# BT_2440, 5'-nucleotidase in Bacteroides thetaiotaomicron

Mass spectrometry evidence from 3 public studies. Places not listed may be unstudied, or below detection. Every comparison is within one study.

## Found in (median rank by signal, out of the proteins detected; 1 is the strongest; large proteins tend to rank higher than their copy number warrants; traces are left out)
cultured cells (Bacteroides thetaiotaomicron with Agathobacter rectalis) [#970 of 2000 (1 study)]
cultured cells [#1100 of 2100 (2 studies, 970 to 1300)]

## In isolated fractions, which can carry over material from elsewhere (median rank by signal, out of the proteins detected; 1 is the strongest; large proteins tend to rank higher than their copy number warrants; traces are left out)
cultured cells, membranes [#580 of 3200 (1 study)]